# Danio rerio adss2 – Adenylosuccinate synthetase isozyme 2

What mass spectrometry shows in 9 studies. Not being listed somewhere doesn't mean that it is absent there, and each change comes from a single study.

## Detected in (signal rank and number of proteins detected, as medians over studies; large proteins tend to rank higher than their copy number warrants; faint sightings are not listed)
- ventricle — #460 of 5000 (1 study)
- retina — #280 of 1300 (1 study)
- atrium — #570 of 5300 (1 study)
- larval trunk — #940 of 5700 (1 study)
- heart — #530 of 1200 (1 study)
- larva — #980 of 3500 (2 studies, 120 to 1800)
- embryo — #2400 of 7700 (1 study)
- liver — #2000 of 5200 (1 study)
- sperm — #2800 of 4700 (1 study)